Cerebrospinal fluid proteins in preeclamptic pregnant versus non-pregnant women

Preeclampsia is a pregnancy disorder marked by new high blood pressure and organ damage, and it can progress to eclampsia with seizures, which has raised interest in whether the blood-brain barrier is affected. Cerebrospinal fluid was collected at spinal anaesthesia before caesarean section in preeclamptic women and compared with CSF from non-pregnant women collected during spinal anaesthesia for elective surgery.

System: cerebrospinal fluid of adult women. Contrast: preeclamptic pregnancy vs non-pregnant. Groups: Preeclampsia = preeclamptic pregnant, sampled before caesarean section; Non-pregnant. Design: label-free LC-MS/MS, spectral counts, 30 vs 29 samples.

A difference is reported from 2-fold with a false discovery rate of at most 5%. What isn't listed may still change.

Of 706 proteins tested, 5 were higher and 1 lower in “Preeclampsia” than in “Non-pregnant”.

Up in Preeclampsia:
gene name	protein	factor	consistent replicates
SHBG	Sex hormone-binding globulin	10x	29/30
PZP	Pregnancy zone protein	9.7x	29/30
SERPINA7	Thyroxine-binding globulin	3x	30/30

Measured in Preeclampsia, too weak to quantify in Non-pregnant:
symbol	name	replicates detected
CSH1/CSH2	Chorionic somatomammotropin hormone 1	30/30
PSG1	Pregnancy-specific beta-1-glycoprotein 1	28/30

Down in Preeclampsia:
gene name	description	factor	consistent replicates
PCOLCE	Procollagen C-endopeptidase enhancer 1	3.9x	29/30

Because the comparison is with non-pregnant women, it mixes the effects of pregnancy itself with any effect of preeclampsia. Raised proteins include sex hormone-binding globulin, pregnancy zone protein and thyroxine-binding globulin, which are oestrogen-induced plasma proteins. Placental lactogen and pregnancy-specific beta-1-glycoprotein 1 are placental products seen only in the pregnant women. Isolating changes specific to preeclampsia would require a comparison against normotensive pregnancy.